Macaca mulatta NIPSNAP1 Nipsnap homolog 1

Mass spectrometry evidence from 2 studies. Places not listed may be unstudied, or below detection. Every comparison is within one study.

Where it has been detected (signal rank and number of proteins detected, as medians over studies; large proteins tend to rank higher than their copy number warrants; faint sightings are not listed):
- kidney | rank 260 of 5900 (1 study)
- hypothalamus | rank 300 of 6100 (1 study)
- liver | rank 290 of 4900 (1 study)
- hippocampus | rank 370 of 5800 (1 study)
- superior temporal gyrus | rank 410 of 6000 (1 study)
- frontal pole | rank 430 of 6000 (1 study)
- supramarginal gyrus | rank 460 of 6200 (1 study)
- dorsolateral prefrontal cortex | rank 270 of 1100 (1 study)
- pituitary gland | rank 720 of 7200 (1 study)
- adrenal gland | rank 780 of 7100 (1 study)
- primary visual cortex | rank 350 of 1200 (1 study)
- duodenum | rank 800 of 5900 (1 study)
- entorhinal cortex | rank 390 of 1300 (1 study)
- fallopian tube | rank 1100 of 6400 (1 study)
- uterus | rank 1100 of 4800 (1 study)
- stomach | rank 1300 of 6600 (1 study)
- lung | rank 1400 of 6200 (1 study)
- ileocecum | rank 1500 of 5300 (1 study)
- spleen | rank 1800 of 6400 (1 study)